Title: Arabidopsis thaliana At2g43780, At2g43780/F18O19.11 [AT2G43780]

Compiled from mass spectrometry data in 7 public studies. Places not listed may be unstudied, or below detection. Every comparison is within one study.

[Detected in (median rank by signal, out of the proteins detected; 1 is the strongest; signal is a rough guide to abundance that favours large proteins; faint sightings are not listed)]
* seed	no. 2700 of 7800 (1 study)
* whole plant	no. 3200 of 6500 (3 studies, 3000 to 6700)
* root	no. 3300 of 4800 (1 study)

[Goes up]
* ciaf1-1 mutant vs wild type Col-0 [leaves of mature rosette of Arabidopsis thaliana]: 1.4x (n=2)
* imbibed (48 h) vs after-ripened seeds, monosomal fraction [seeds of Arabidopsis thaliana accession Cvi-0]: 2x (n=3)
* Cvi-0 vs Col-0, imbibed seeds, monosomal fraction [seeds of Arabidopsis thaliana accession Cvi-0 vs seeds of Arabidopsis thaliana accession Col-0]: 2.1x (n=3)
* Cvi-0 vs Col-0, imbibed seeds, polysomal fraction [seeds of Arabidopsis thaliana accession Cvi-0 vs seeds of Arabidopsis thaliana accession Col-0]: 4x (n=3)